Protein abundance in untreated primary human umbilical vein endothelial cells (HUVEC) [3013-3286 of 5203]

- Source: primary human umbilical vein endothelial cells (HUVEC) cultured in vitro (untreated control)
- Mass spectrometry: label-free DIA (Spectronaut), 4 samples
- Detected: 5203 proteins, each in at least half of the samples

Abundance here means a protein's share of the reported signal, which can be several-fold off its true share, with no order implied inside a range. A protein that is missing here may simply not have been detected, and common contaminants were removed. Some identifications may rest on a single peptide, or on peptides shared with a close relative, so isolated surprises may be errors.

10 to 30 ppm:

| gene | name |
| --- | --- |
| AAMDC | Mth938 domain-containing protein |
| AARSD1 | Alanyl-tRNA editing protein Aarsd1 |
| AATF | Protein AATF |
| ABCC4 | ATP-binding cassette sub-family C member 4 |
| ABHD11 | sn-1-specific diacylglycerol lipase ABHD11 |
| ABHD16A | Phosphatidylserine lipase ABHD16A |
| ACADSB | Short/branched chain specific acyl-CoA dehydrogenase, mitochondrial |
| ACSS2 | Acetyl-coenzyme A synthetase, cytoplasmic |
| AGPAT5 | 1-acyl-sn-glycerol-3-phosphate acyltransferase epsilon |
| AIDA | Axin interactor, dorsalization-associated protein |
| ALDH3A2 | Aldehyde dehydrogenase family 3 member A2 |
| ALG1 | Chitobiosyldiphosphodolichol beta-mannosyltransferase |
| ALG2 | Alpha-1,3/1,6-mannosyltransferase ALG2 |
| ANAPC1 | Anaphase-promoting complex subunit 1 |
| ARFGEF1 | Brefeldin A-inhibited guanine nucleotide-exchange protein 1 |
| ARIH1 | E3 ubiquitin-protein ligase ARIH1 |
| ARMC1 | Armadillo repeat-containing protein 1 |
| ARMC10 | Armadillo repeat-containing protein 10 |
| ARSB | Arylsulfatase B |
| ASF1A | Histone chaperone ASF1A |
| ASMTL | Probable bifunctional dTTP/UTP pyrophosphatase/methyltransferase protein |
| ASS1 | Argininosuccinate synthase |
| ATAD1 | Outer mitochondrial transmembrane helix translocase |
| ATAD3B | ATPase family AAA domain-containing protein 3B |
| ATL2 | Atlastin-2 |
| ATP6V0C | V-type proton ATPase 16 kDa proteolipid subunit c |
| AUP1 | Lipid droplet-regulating VLDL assembly factor AUP1 |
| AXL | Tyrosine-protein kinase receptor UFO |
| B3GLCT | Beta-1,3-glucosyltransferase |
| B4GALT1 | Beta-1,4-galactosyltransferase 1 |
| BAG5 | BAG family molecular chaperone regulator 5 |
| BCL10 | B-cell lymphoma/leukemia 10 |
| C11orf54 | Ester hydrolase C11orf54 |
| C12orf57 | Protein C10 |
| CABP7 | Calcium-binding protein 7 |
| CALR3 | Calreticulin-3 |
| CASP4 | Caspase-4 |
| CASP6 | Caspase-6 |
| CBFB | Core-binding factor subunit beta |
| CCDC144CP | Putative coiled-coil domain-containing protein 144C |
| CCDC86 | Coiled-coil domain-containing protein 86 |
| CCDC90B | Coiled-coil domain-containing protein 90B, mitochondrial |
| CCNT1 | Cyclin-T1 |
| CD82 | CD82 antigen |
| CDC27 | Cell division cycle protein 27 homolog |
| CDK2 | Cyclin-dependent kinase 2 |
| CDK9 | Cyclin-dependent kinase 9 |
| CDKN2AIPNL | CDKN2AIP N-terminal-like protein |
| CFAP44 | Cilia- and flagella-associated protein 44 |
| CHMP4A | Charged multivesicular body protein 4a |
| CMSS1 | Protein CMSS1 |
| CNOT9 | CCR4-NOT transcription complex subunit 9 |
| COL5A2 | Collagen alpha-2(V) chain |
| COMMD1 | COMM domain-containing protein 1 |
| COMMD4 | COMM domain-containing protein 4 |
| COPS7B | COP9 signalosome complex subunit 7b |
| CPNE8 | Copine-8 |
| CPSF2 | Cleavage and polyadenylation specificity factor subunit 2 |
| CREB1 | Cyclic AMP-responsive element-binding protein 1 |
| CUX1 | Protein CASP |
| CYP20A1 | Cytochrome P450 20A1 |
| DAP | Death-associated protein 1 |
| DAPK3 | Death-associated protein kinase 3 |
| DBR1 | Lariat debranching enzyme |
| DCLK1 | Serine/threonine-protein kinase DCLK1 |
| DDI2 | Protein DDI1 homolog 2 |
| DDX50 | ATP-dependent RNA helicase DDX50 |
| DDX56 | Probable ATP-dependent RNA helicase DDX56 |
| DECR2 | Peroxisomal 2,4-dienoyl-CoA reductase [(3E)-enoyl-CoA-producing] |
| DFFA | DNA fragmentation factor subunit alpha |
| DGLUCY | D-glutamate cyclase, mitochondrial |
| DNAH2 | Dynein axonemal heavy chain 2 |
| DNAJC5 | DnaJ homolog subfamily C member 5 |
| DNASE1L1 | Deoxyribonuclease-1-like 1 |
| DNMT1 | DNA (cytosine-5)-methyltransferase 1 |
| DNTTIP2 | Deoxynucleotidyltransferase terminal-interacting protein 2 |
| DOHH | Deoxyhypusine hydroxylase |
| DTD1 | D-aminoacyl-tRNA deacylase 1 |
| ELP2 | Elongator complex protein 2 |
| ERCC2 | General transcription and DNA repair factor IIH helicase subunit XPD |
| EXOSC3 | Exosome complex component RRP40 |
| FHL1 | Four and a half LIM domains protein 1 |
| FMR1 | Fragile X messenger ribonucleoprotein 1 |
| FOXO1 | Forkhead box protein O1 |
| GABARAPL1 | Gamma-aminobutyric acid receptor-associated protein-like 1 |
| GAMT | Guanidinoacetate N-methyltransferase |
| GCDH | Glutaryl-CoA dehydrogenase, mitochondrial |
| GGT5 | Glutathione hydrolase 5 proenzyme |
| GID8 | Glucose-induced degradation protein 8 homolog |
| GLIPR2 | Golgi-associated plant pathogenesis-related protein 1 |
| GLTP | Glycolipid transfer protein |
| GMPR | GMP reductase 1 |
| GNB4 | Guanine nucleotide-binding protein subunit beta-4 |
| GOLIM4 | Golgi integral membrane protein 4 |
| GOLT1B | Vesicle transport protein GOT1B |
| GON7 | EKC/KEOPS complex subunit GON7 |
| GSK3B | Glycogen synthase kinase-3 beta |
| GSTT2B | Glutathione S-transferase theta-2B |
| GTF2F1 | General transcription factor IIF subunit 1 |
| HECTD3 | E3 ubiquitin-protein ligase HECTD3 |
| HIP1 | Huntingtin-interacting protein 1 |
| IFITM2 | Interferon-induced transmembrane protein 2 |
| INPP5D | Phosphatidylinositol 3,4,5-trisphosphate 5-phosphatase 1 |
| INTS7 | Integrator complex subunit 7 |
| ISCU | Iron-sulfur cluster assembly enzyme ISCU |
| KANK1 | KN motif and ankyrin repeat domain-containing protein 1 |
| KANK3 | KN motif and ankyrin repeat domain-containing protein 3 |
| KDELR1 | ER lumen protein-retaining receptor 1 |
| KDELR2 | ER lumen protein-retaining receptor 2 |
| KDM1A | Lysine-specific histone demethylase 1A |
| KIAA0753 | Protein moonraker |
| KLC4 | Kinesin light chain 4 |
| LARP4B | La-related protein 4B |
| LEO1 | RNA polymerase-associated protein LEO1 |
| LRRK1 | Leucine-rich repeat serine/threonine-protein kinase 1 |
| LRWD1 | Leucine-rich repeat and WD repeat-containing protein 1 |
| LSM1 | U6 snRNA-associated Sm-like protein LSm1 |
| LSM12 | Protein LSM12 |
| LTN1 | E3 ubiquitin-protein ligase listerin |
| MAD2L1 | Mitotic spindle assembly checkpoint protein MAD2A |
| MAIP1 | m-AAA protease-interacting protein 1, mitochondrial |
| MAP2K3 | Dual specificity mitogen-activated protein kinase kinase 3 |
| MGAT1 | Alpha-1,3-mannosyl-glycoprotein 2-beta-N-acetylglucosaminyltransferase |
| MINPP1 | Multiple inositol polyphosphate phosphatase 1 |
| MIPEP | Mitochondrial intermediate peptidase |
| MOB4 | MOB-like protein phocein |
| MRPL2 | Large ribosomal subunit protein uL2m |
| MRPL40 | Large ribosomal subunit protein mL40 |
| MRPL45 | Large ribosomal subunit protein mL45 |
| MRPL49 | Large ribosomal subunit protein mL49 |
| MRPL50 | Large ribosomal subunit protein mL50 |
| MRPS15 | Small ribosomal subunit protein uS15m |
| MRPS16 | Small ribosomal subunit protein bS16m |
| MRPS24 | Small ribosomal subunit protein uS3m |
| MRPS28 | Small ribosomal subunit protein bS1m |
| MRRF | Ribosome-recycling factor, mitochondrial |
| MT-ND1 | NADH-ubiquinone oxidoreductase chain 1 |
| MTARC2 | Mitochondrial amidoxime reducing component 2 |
| MTTP | Microsomal triglyceride transfer protein large subunit |
| MX1 | Interferon-induced GTP-binding protein Mx1 |
| MYD88 | Myeloid differentiation primary response protein MyD88 |
| NCK1 | SH2/SH3 adapter protein NCK1 |
| NCOA5 | Nuclear receptor coactivator 5 |
| NDUFA6 | NADH dehydrogenase [ubiquinone] 1 alpha subcomplex subunit 6 |
| NDUFAF2 | NADH dehydrogenase [ubiquinone] 1 alpha subcomplex assembly factor 2 |
| NDUFS5 | NADH dehydrogenase [ubiquinone] iron-sulfur protein 5 |
| NELFA | Negative elongation factor A |
| NELFE | Negative elongation factor E |
| NFS1 | Cysteine desulfurase |
| NHERF1 | Na(+)/H(+) exchange regulatory cofactor NHE-RF1 |
| NME9 | Thioredoxin domain-containing protein 6 |
| NRBP1 | Nuclear receptor-binding protein |
| NT5DC1 | 5'-nucleotidase domain-containing protein 1 |
| NUDT16 | U8 snoRNA-decapping enzyme |
| NUF2 | Kinetochore protein Nuf2 |
| OCIAD2 | OCIA domain-containing protein 2 |
| OVCA2 | Esterase OVCA2 |
| P3H4 | Endoplasmic reticulum protein SC65 |
| PATL1 | Protein PAT1 homolog 1 |
| PAXBP1 | PAX3- and PAX7-binding protein 1 |
| PCID2 | PCI domain-containing protein 2 |
| PHF6 | PHD finger protein 6 |
| PHLDB1 | Pleckstrin homology-like domain family B member 1 |
| PIK3R4 | Phosphoinositide 3-kinase regulatory subunit 4 |
| PIP4K2A | Phosphatidylinositol 5-phosphate 4-kinase type-2 alpha |
| PLCG2 | 1-phosphatidylinositol 4,5-bisphosphate phosphodiesterase gamma-2 |
| PNKP | Bifunctional polynucleotide phosphatase/kinase |
| PPAN | Suppressor of SWI4 1 homolog |
| PPP1CC | Serine/threonine-protein phosphatase PP1-gamma catalytic subunit |
| PPP1R13L | RelA-associated inhibitor |
| PPP2R5A | Serine/threonine-protein phosphatase 2A 56 kDa regulatory subunit alpha isoform |
| PREB | Guanine nucleotide-exchange factor SEC12 |
| PRKACB | cAMP-dependent protein kinase catalytic subunit beta |
| PRKAG1 | 5'-AMP-activated protein kinase subunit gamma-1 |
| PRKCA | Protein kinase C alpha type |
| PSMB8 | Proteasome subunit beta type-8 |
| PURA | Transcriptional activator protein Pur-alpha |
| PYM1 | Partner of Y14 and mago |
| QSOX2 | Sulfhydryl oxidase 2 |
| RAB11B | Ras-related protein Rab-11B |
| RAB35 | Ras-related protein Rab-35 |
| RAB8B | Ras-related protein Rab-8B |
| RAP1A | Ras-related protein Rap-1A |
| RAP2C | Ras-related protein Rap-2c |
| RBBP5 | Retinoblastoma-binding protein 5 |
| RBFOX2 | RNA binding protein fox-1 homolog 2 |
| RBM17 | Splicing factor 45 |
| RBM22 | Pre-mRNA-splicing factor RBM22 |
| RBM26 | RNA-binding protein 26 |
| RFK | Riboflavin kinase |
| RHOB | Rho-related GTP-binding protein RhoB |
| RHOT2 | Mitochondrial Rho GTPase 2 |
| RNF214 | RING finger protein 214 |
| RP2 | Protein XRP2 |
| RPF2 | Ribosome production factor 2 homolog |
| RPP38 | Ribonuclease P protein subunit p38 |
| RPP40 | Ribonuclease P protein subunit p40 |
| RPRD1A | Regulation of nuclear pre-mRNA domain-containing protein 1A |
| RRP1 | Ribosomal RNA processing protein 1 homolog A |
| RSF1 | Remodeling and spacing factor 1 |
| SARS2 | Serine--tRNA ligase, mitochondrial |
| SELENOH | Selenoprotein H |
| SETD3 | Actin-histidine N-methyltransferase |
| SF3B5 | Splicing factor 3B subunit 5 |
| SH3GLB2 | Endophilin-B2 |
| SHC1 | SHC-transforming protein 1 |
| SIL1 | Nucleotide exchange factor SIL1 |
| SLC12A2 | Solute carrier family 12 member 2 |
| SLC25A4 | ADP/ATP translocase 1 |
| SLC27A4 | Long-chain fatty acid transport protein 4 |
| SLC29A1 | Equilibrative nucleoside transporter 1 |
| SLC2A1 | Solute carrier family 2, facilitated glucose transporter member 1 |
| SLC30A7 | Zinc transporter 7 |
| SLC4A1AP | Kanadaptin |
| SMARCB1 | SWI/SNF-related matrix-associated actin-dependent regulator of chromatin subfamily B member 1 |
| SMG9 | Nonsense-mediated mRNA decay factor SMG9 |
| SMPD4 | Sphingomyelin phosphodiesterase 4 |
| SNRPC | U1 small nuclear ribonucleoprotein C |
| SNX18 | Sorting nexin-18 |
| SPATS2 | Spermatogenesis-associated serine-rich protein 2 |
| SPRYD4 | SPRY domain-containing protein 4 |
| SRGAP2 | SLIT-ROBO Rho GTPase-activating protein 2 |
| STK10 | Serine/threonine-protein kinase 10 |
| STK25 | Serine/threonine-protein kinase 25 |
| STK4 | Serine/threonine-protein kinase 4 |
| STRN3 | Striatin-3 |
| SULT1A3/SULT1A4 | Sulfotransferase 1A3 |
| SYAP1 | Synapse-associated protein 1 |
| SYNGR2 | Synaptogyrin-2 |
| TAF5 | Transcription initiation factor TFIID subunit 5 |
| TBC1D13 | TBC1 domain family member 13 |
| TBC1D9B | TBC1 domain family member 9B |
| TFIP11 | Tuftelin-interacting protein 11 |
| TGFBR2 | TGF-beta receptor type-2 |
| THEM6 | Protein THEM6 |
| TIMM23 | Mitochondrial import inner membrane translocase subunit Tim23 |
| TIMM9 | Mitochondrial import inner membrane translocase subunit Tim9 |
| TMA7 | Translation machinery-associated protein 7 |
| TMEM30A | Cell cycle control protein 50A |
| TMEM65 | Transmembrane protein 65 |
| TMEM70 | Transmembrane protein 70, mitochondrial |
| TMX2 | Thioredoxin-related transmembrane protein 2 |
| TNFRSF10B | Tumor necrosis factor receptor superfamily member 10B |
| TNPO2 | Transportin-2 |
| TOMM5 | Mitochondrial import receptor subunit TOM5 homolog |
| TOMM6 | Mitochondrial import receptor subunit TOM6 homolog |
| TOR4A | Torsin-4A |
| TPD52 | Tumor protein D52 |
| TRIM26 | Tripartite motif-containing protein 26 |
| TRMT1 | tRNA (guanine(26)-N(2))-dimethyltransferase |
| TRMT112 | Multifunctional methyltransferase subunit TRM112-like protein |
| TXN2 | Thioredoxin, mitochondrial |
| UBA5 | Ubiquitin-like modifier-activating enzyme 5 |
| UBE2H | Ubiquitin-conjugating enzyme E2 H |
| UBE2Q1 | Ubiquitin-conjugating enzyme E2 Q1 |
| UBE2Z | Ubiquitin-conjugating enzyme E2 Z |
| UBE3A | Ubiquitin-protein ligase E3A |
| UBE4B | Ubiquitin conjugation factor E4 B |
| UBQLN2 | Ubiquilin-2 |
| UBXN7 | UBX domain-containing protein 7 |
| UHRF2 | E3 ubiquitin-protein ligase UHRF2 |
| UTP4 | U3 small nucleolar RNA-associated protein 4 homolog |
| VPS25 | Vacuolar protein-sorting-associated protein 25 |
| VPS26B | Vacuolar protein sorting-associated protein 26B |
| WASH3P/WASH2P | Putative WAS protein family homolog 3 |
| WBP2 | WW domain-binding protein 2 |
| WDFY3 | WD repeat and FYVE domain-containing protein 3 |
| WDR11 | WD repeat-containing protein 11 |
| WDR5 | WD repeat-containing protein 5 |
| WDR74 | WD repeat-containing protein 74 |
| WRNIP1 | ATPase WRNIP1 |
| XRN1 | 5'-3' exoribonuclease 1 |
| YIF1A | Protein YIF1A |
| ZC3H11A | Zinc finger CCCH domain-containing protein 11A |